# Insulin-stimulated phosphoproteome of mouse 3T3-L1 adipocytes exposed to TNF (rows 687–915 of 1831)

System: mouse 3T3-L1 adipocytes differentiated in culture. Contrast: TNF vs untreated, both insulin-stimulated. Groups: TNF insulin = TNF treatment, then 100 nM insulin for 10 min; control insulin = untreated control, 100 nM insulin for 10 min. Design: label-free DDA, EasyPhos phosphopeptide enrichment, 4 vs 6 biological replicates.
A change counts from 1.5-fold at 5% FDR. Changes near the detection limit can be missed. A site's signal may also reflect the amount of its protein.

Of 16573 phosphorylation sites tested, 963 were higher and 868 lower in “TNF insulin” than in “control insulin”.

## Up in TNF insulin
* Ahnak T5590 [E9Q616]: 2.4×, 4/4 agree
* Hivep1 S861 [Q03172]: 2.4×, 4/4 agree
* Usp54 S1122 [Q8BL06]: 2.4×, 4/4 agree
* Mcm3 S668 [P25206]: 2.4×, 4/4 agree
* Cep170b S709 [Q80U49]: 2.4×, 4/4 agree
* Palm S122 [Q9Z0P4]: 2.4×, 4/4 agree
* Mcm2 S140 [P97310]: 2.4×, 4/4 agree
* Runx1t1 S390 [Q61909]: 2.4×, 4/4 agree
* Mcm2 S139 [P97310]: 2.4×, 4/4 agree
* Pip4p2 S16 [Q9CZX7]: 2.4×, 2/2 agree
* Sash1 S400 [P59808]: 2.4×, 4/4 agree
* Plec S1443 [Q9QXS1]: 2.4×, 4/4 agree
* Tgfb1i1 S186 [Q62219]: 2.4×, 4/4 agree
* Hdgfl2 T136 [Q3UMU9]: 2.4×, 3/3 agree
* Peak1 T507 [Q69Z38]: 2.4×, 4/4 agree
* Hnrnpk S216 [P61979]: 2.4×, 4/4 agree
* Ecm1 S556 [Q61508]: 2.4×, 4/4 agree
* Fam131b S117 [Q3TY60]: 2.4×, 4/4 agree
* Tnc S72 [Q80YX1]: 2.4×, 4/4 agree
* Jpt1 S87 [P97825]: 2.4×, 4/4 agree
* Taf2 S1093 [Q8C176]: 2.4×, 4/4 agree
* Arhgap31 S272 [A6X8Z5]: 2.4×, 4/4 agree
* Thrap3 S55 [Q569Z6]: 2.4×, 4/4 agree
* Atxn2 S593 [O70305]: 2.4×, 4/4 agree
* Tpm1 S174 [P58771]: 2.4×, 4/4 agree
* Pak2 T154 [Q8CIN4]: 2.4×, 3/3 agree
* Fam162a S132 [Q9D6U8]: 2.4×, 4/4 agree
* Bcl10 S138 [Q9Z0H7]: 2.4×, 4/4 agree
* Sh3kbp1 S553 [Q8R550]: 2.4×, 4/4 agree
* Rab11fip5 S530 [Q8R361]: 2.4×, 4/4 agree
* Bin1 S324 [O08539]: 2.4×, 4/4 agree
* Hspa9 S378 and/or T390 [P38647]: 2.4×, 4/4 agree
* Brd9 S45 [Q3UQU0]: 2.3×, 4/4 agree
* Hmga2 S44 [P52927]: 2.3×, 4/4 agree
* Zyx S272 [Q62523]: 2.3×, 4/4 agree
* Sash1 S380 [P59808]: 2.3×, 4/4 agree
* Synpo S134 [Q8CC35]: 2.3×, 4/4 agree
* Ahnak S576 [E9Q616]: 2.3×, 4/4 agree
* Prrx1 S21 [P63013]: 2.3×, 4/4 agree
* Hivep1 S1721 [Q03172]: 2.3×, 4/4 agree
* Rbm3 S143 [O89086]: 2.3×, 4/4 agree
* Apbb1ip S507 [Q8R5A3]: 2.3×, 4/4 agree
* Pml T535 [Q60953]: 2.3×, 4/4 agree
* Ssbp2 S321 [Q9CYZ8]: 2.3×, 4/4 agree
* Max S11 [P28574]: 2.3×, 4/4 agree
* Hdgfl2 S640 [Q3UMU9]: 2.3×, 4/4 agree
* Sash1 S435 [P59808]: 2.3×, 4/4 agree
* Fbn1 S2566 [Q61554]: 2.3×, 4/4 agree
* Map4k4 S646 [P97820]: 2.3×, 4/4 agree
* Basp1 S217 [Q91XV3]: 2.3×, 4/4 agree
* Epb41l3 S451 [Q9WV92]: 2.3×, 4/4 agree
* Mxra7 S118 [Q9CZH7]: 2.3×, 4/4 agree
* Dbn1 S142 [Q9QXS6]: 2.3×, 4/4 agree
* Synpo S202 [Q8CC35]: 2.3×, 4/4 agree
* Arhgef17 S79 [Q80U35]: 2.3×, 4/4 agree
* Mylk S1801 [Q6PDN3]: 2.3×, 4/4 agree
* Sh3kbp1 S631 [Q8R550]: 2.3×, 4/4 agree
* Acin1 S1328 [Q9JIX8]: 2.3×, 4/4 agree
* Tnks1bp1 S429 [P58871]: 2.3×, 4/4 agree
* Mdc1 T444 [Q5PSV9]: 2.3×, 4/4 agree
* Dek S55 [Q7TNV0]: 2.3×, 4/4 agree
* Rab11fip5 S480 [Q8R361]: 2.3×, 4/4 agree
* Dtx3l S4 [Q3UIR3]: 2.3×, 4/4 agree
* Camkk2 S99 [Q8C078]: 2.3×, 4/4 agree
* Tgfb1i1 S68 [Q62219]: 2.3×, 4/4 agree
* Tfe3 S557 [Q64092]: 2.3×, 4/4 agree
* Pml S404 [Q60953]: 2.3×, 4/4 agree
* Eva1a T117 [Q91WM6]: 2.3×, 3/3 agree
* Fas S222 [P25446]: 2.3×, 4/4 agree
* Synpo S227 and/or S230 [Q8CC35]: 2.2×, 4/4 agree
* Ncor2 S1745 [Q9WU42]: 2.2×, 4/4 agree
* Tnks1bp1 S247 [P58871]: 2.2×, 4/4 agree
* Hnrnpa2b1 S102 [O88569]: 2.2×, 4/4 agree
* Lemd2 S509 [Q6DVA0]: 2.2×, 3/3 agree
* Ppp1r18 S212 [Q8BQ30]: 2.2×, 4/4 agree
* Lrrfip1 S547 [Q3UZ39]: 2.2×, 4/4 agree
* Marcks S46 [P26645]: 2.2×, 4/4 agree
* Carmil1 S1294 [Q6EDY6]: 2.2×, 4/4 agree
* Iws1 T672 [Q8C1D8]: 2.2×, 4/4 agree
* Synpo S216 [Q8CC35]: 2.2×, 4/4 agree
* Chchd3 S113 [Q9CRB9]: 2.2×, 4/4 agree
* Carmil1 S972 [Q6EDY6]: 2.2×, 4/4 agree
* Nfkb1 S447 [P25799]: 2.2×, 4/4 agree
* Fnbp1l S300 [Q8K012]: 2.2×, 3/3 agree
* Tgfb1i1 S194 [Q62219]: 2.2×, 4/4 agree
* Pak2 S132 [Q8CIN4]: 2.2×, 2/2 agree
* Acin1 T1329 [Q9JIX8]: 2.2×, 4/4 agree
* Bltp3b S888 [A2RSJ4]: 2.2×, 4/4 agree
* Tpm1 S87 [P58771]: 2.2×, 4/4 agree
* Cald1 S176 [E9QA15]: 2.2×, 4/4 agree
* Resf1 S910 [Q5DTW7]: 2.2×, 4/4 agree
* Basp1 S131 [Q91XV3]: 2.2×, 4/4 agree
* Larp1 T833 [Q6ZQ58]: 2.2×, 4/4 agree
* MGI:2138299 S189 [Q922M7]: 2.2×, 4/4 agree
* Tsc22d4 T57 [Q9EQN3]: 2.2×, 4/4 agree
* Zc3h11a S677 [Q6NZF1]: 2.2×, 4/4 agree
* Ubr5 S1545 [Q80TP3]: 2.2×, 2/2 agree
* Gng12 S26 [Q9DAS9]: 2.2×, 4/4 agree
* Afap1l2 S213 [Q5DTU0]: 2.2×, 4/4 agree
* Ripor1 S22 [Q68FE6]: 2.2×, 4/4 agree
* Fth1 S5 [P09528]: 2.2×, 4/4 agree
* Zfpm2 S581 [Q8CCH7]: 2.2×, 4/4 agree
* Tfdp1 S23 [Q08639]: 2.2×, 4/4 agree
* Cep170 S1515 [Q6A065]: 2.2×, 4/4 agree
* Map6 S632 [Q7TSJ2]: 2.2×, 4/4 agree
* Daxx T523 [O35613]: 2.2×, 4/4 agree
* Bltp3b S952 [A2RSJ4]: 2.2×, 4/4 agree
* Etv6 S215 [P97360]: 2.2×, 4/4 agree
* Cdc42ep2 S78 [Q8JZX9]: 2.2×, 4/4 agree
* Map4 S506 [P27546]: 2.2×, 4/4 agree
* Tbc1d10a S20 [P58802]: 2.2×, 3/3 agree
* Ybx3 S328 [Q9JKB3]: 2.2×, 4/4 agree
* Tgif1 S157 and/or S162 [P70284]: 2.2×, 4/4 agree
* Phactr4 S174 [Q501J7]: 2.2×, 4/4 agree
* Rhbdf2 S60 [Q80WQ6]: 2.2×, 4/4 agree

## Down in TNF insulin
* Zzef1 S1464 [Q5SSH7]: 2.1×, 4/4 agree
* Srrm1 S779 [Q52KI8]: 2.1×, 4/4 agree
* Mideas T647 and/or S653 [E9Q2I4]: 2.1×, 4/4 agree
* Acss2 S267 [Q9QXG4]: 2.1×, 4/4 agree
* Srrm1 S781 [Q52KI8]: 2×, 4/4 agree
* Tns1 S575 [E9Q0S6]: 2×, 4/4 agree
* Pcf11 S645 [G3X9Z4]: 2×, 4/4 agree
* Cblb S895 [Q3TTA7]: 2×, 2/2 agree
* Ap3d1 S755 [O54774]: 2×, 4/4 agree
* Slc36a2 S9 [Q8BHK3]: 2×, 4/4 agree
* Scrib S821 [Q80U72]: 2×, 3/3 agree
* Nop2 S59 [Q922K7]: 2×, 4/4 agree
* Cebpa Y7 [P53566]: 2×, 3/3 agree
* Tns1 S971 [E9Q0S6]: 2×, 4/4 agree
* Sipa1l1 S288 [Q8C0T5]: 2×, 4/4 agree
* Vps13c T1397 [Q8BX70]: 2×, 3/3 agree
* Scaf1 S491 and/or S493 [Q5U4C3]: 2×, 4/4 agree
* Ncor2 S1579 [Q9WU42]: 2×, 4/4 agree
* Cpeb3 S197 [Q7TN99]: 2×, 3/3 agree
* Ppp2r5a S46 [Q6PD03]: 2×, 4/4 agree
* Ankrd11 S1623 [E9Q4F7]: 2×, 4/4 agree
* Gapdh S23 [P16858]: 2×, 4/4 agree
* Tns1 S1554 [E9Q0S6]: 2×, 3/3 agree
* Pcif1 T22 [P59114]: 2×, 4/4 agree
* Cbx4 S182 [O55187]: 2×, 3/3 agree
* Tbc1d4 S324 [Q8BYJ6]: 2×, 4/4 agree
* Syne2 S6379 [Q6ZWQ0]: 2×, 4/4 agree
* Rab3il1 S169 [Q8VDV3]: 2×, 4/4 agree
* Gramd1b S274 [Q80TI0]: 2×, 4/4 agree
* Tns1 S1070 [E9Q0S6]: 2×, 4/4 agree
* Trarg1 S74 [Q8C838]: 2×, 4/4 agree
* Dcaf6 S336 [Q9DC22]: 2×, 4/4 agree
* Mast3 S370 [Q3U214]: 2×, 4/4 agree
* Irs1 S265 [P35569]: 2×, 4/4 agree
* Fasn S2190 [P19096]: 2×, 3/3 agree
* Immt S34 [Q8CAQ8]: 2×, 3/3 agree
* Zmiz2 S395 [Q8CIE2]: 2×, 4/4 agree
* Zdhhc5 S299 [Q8VDZ4]: 2×, 4/4 agree
* Tbc1d4 S577 [Q8BYJ6]: 2×, 4/4 agree
* Usp24 S2078 [B1AY13]: 2×, 4/4 agree
* Acly S653 [Q91V92]: 2×, 4/4 agree
* C2cd5 T285 [Q7TPS5]: 2×, 4/4 agree
* Slc46a1 S458 [Q6PEM8]: 2×, 4/4 agree
* Fam241a S38 [Q9CZL2]: 2×, 4/4 agree
* Cdc42bpa S1616 [Q3UU96]: 2×, 4/4 agree
* Irs1 Y1173 [P35569]: 2×, 4/4 agree
* Gys1 S649 [Q9Z1E4]: 2×, 4/4 agree
* Wfs1 S11 [P56695]: 2×, 4/4 agree
* Itsn1 T970 [Q9Z0R4]: 2×, 4/4 agree
* Ppp2r5a S42 [Q6PD03]: 2×, 4/4 agree
* Srrm2 S1922 [Q8BTI8]: 2×, 4/4 agree
* Nfia T367 [Q02780]: 2×, 3/3 agree
* Trrap S775 [Q80YV3]: 2×, 3/3 agree
* Ccar2 S124 [Q8VDP4]: 2×, 4/4 agree
* Atad2b S317 [E9Q166]: 2×, 4/4 agree
* Fn1 S42 [P11276]: 2×, 4/4 agree
* Gga2 S418 [Q6P5E6]: 2×, 4/4 agree
* Brat1 S743 [Q8C3R1]: 2×, 3/3 agree
* Srp72 S625 [F8VQC1]: 2×, 4/4 agree
* Srrm2 S452 [Q8BTI8]: 2×, 4/4 agree
* Pi4k2a S51 [Q2TBE6]: 2×, 4/4 agree
* Dock11 S158 [A2AF47]: 1.9×, 4/4 agree
* Srrm1 S843 [Q52KI8]: 1.9×, 4/4 agree
* Wiz S1347 [O88286]: 1.9×, 4/4 agree
* Gatad2b S335 [Q8VHR5]: 1.9×, 4/4 agree
* Nop56 S554 [Q9D6Z1]: 1.9×, 4/4 agree
* Slc1a3 Y523 [P56564]: 1.9×, 4/4 agree
* Trarg1 S79 [Q8C838]: 1.9×, 4/4 agree
* Asxl2 S150 [Q8BZ32]: 1.9×, 4/4 agree
* Srp72 S621 [F8VQC1]: 1.9×, 4/4 agree
* Syne2 S4184 [Q6ZWQ0]: 1.9×, 3/3 agree
* Gatad2b S339 [Q8VHR5]: 1.9×, 4/4 agree
* Mapk3 T208 [Q63844]: 1.9×, 4/4 agree
* Acly S457 [Q91V92]: 1.9×, 2/2 agree
* Wiz S1351 [O88286]: 1.9×, 4/4 agree
* Kdm7a S604 [Q3UWM4]: 1.9×, 4/4 agree
* Mapk3 T203 [Q63844]: 1.9×, 4/4 agree
* Pitpnm2 S630 [Q6ZPQ6]: 1.9×, 4/4 agree
* Atp5f1c S146 [Q91VR2]: 1.9×, 2/2 agree
* Mef2d S180 [Q63943]: 1.9×, 4/4 agree
* Tns1 S1054 [E9Q0S6]: 1.9×, 4/4 agree
* Pparg S112 [P37238]: 1.9×, 4/4 agree
* Srrm1 T404 [Q52KI8]: 1.9×, 4/4 agree
* Kif21a S855 [Q9QXL2]: 1.9×, 4/4 agree
* Srrm1 S401 [Q52KI8]: 1.9×, 4/4 agree
* Ap4e1 S851 [Q80V94]: 1.9×, 3/3 agree
* Mef2a S233 [Q60929]: 1.9×, 4/4 agree
* Mknk2 S74 [Q8CDB0]: 1.9×, 4/4 agree
* Pitpnm2 S688 [Q6ZPQ6]: 1.9×, 4/4 agree
* Cped1 S561 [B2RX70]: 1.9×, 4/4 agree
* Srrm1 S797 [Q52KI8]: 1.9×, 4/4 agree
* Raver1 T494 [Q9CW46]: 1.9×, 4/4 agree
* Mast3 S1289 [Q3U214]: 1.9×, 4/4 agree
* Ptpn14 S578 [Q62130]: 1.9×, 4/4 agree
* Tbc1d22b S154 [Q80VE5]: 1.9×, 4/4 agree
* Smpd4 S130 [Q6ZPR5]: 1.9×, 3/3 agree
* Ap3d1 T758 [O54774]: 1.9×, 4/4 agree
* Srrm1 S795 [Q52KI8]: 1.9×, 4/4 agree
* Gsk3a Y279 [Q2NL51]: 1.9×, 4/4 agree
* Naa80 S44 [Q9R123]: 1.9×, 4/4 agree
* Hspa4 T540 [Q61316]: 1.9×, 4/4 agree
* Irs1 S522 [P35569]: 1.9×, 4/4 agree
* Eml3 S199 [Q8VC03]: 1.9×, 4/4 agree
* Rps6 S244 [P62754]: 1.9×, 4/4 agree
* Slc30a6 S382 [Q8BJM5]: 1.9×, 4/4 agree
* Tom1 S160 and/or T164 [O88746]: 1.9×, 4/4 agree
* Wdr44 S584 [Q6NVE8]: 1.9×, 3/3 agree
* Nfix S265 [P70257]: 1.9×, 4/4 agree
* Irs2 S1151 [P81122]: 1.9×, 4/4 agree
* U2surp S244 [Q6NV83]: 1.9×, 4/4 agree
* Pitpnm1 T665 [O35954]: 1.9×, 3/3 agree
* Afg2a S244 [Q3UMC0]: 1.9×, 4/4 agree
* Psd S720 [Q5DTT2]: 1.9×, 4/4 agree
* Akt2 T451 [Q60823]: 1.9×, 4/4 agree